Deoxyribose 1-phosphate

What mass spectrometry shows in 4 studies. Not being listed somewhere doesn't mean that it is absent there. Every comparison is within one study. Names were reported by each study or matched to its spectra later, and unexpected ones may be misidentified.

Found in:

* cultured cells (Saccharomyces cerevisiae)	2 studies
* liver (Macaca fascicularis)	1 study
* blood serum (Macaca fascicularis)	1 study
* hepatic portal vein serum (Macaca fascicularis)	1 study
* cecum (Mus musculus)	1 study

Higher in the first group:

* 4 h after SAM withdrawal vs 0 h [SAM1 SAM2 double-knockout Saccharomyces cerevisiae cells (CEN.PK)]: 1.8× (n=3)
* 6 h after SAM withdrawal vs 0 h [SAM1 SAM2 double-knockout Saccharomyces cerevisiae cells (CEN.PK)]: 3.5× (n=3)
* 15 h after SAM withdrawal vs 0 h [SAM1 SAM2 double-knockout Saccharomyces cerevisiae cells (CEN.PK)]: 3.2× (n=3)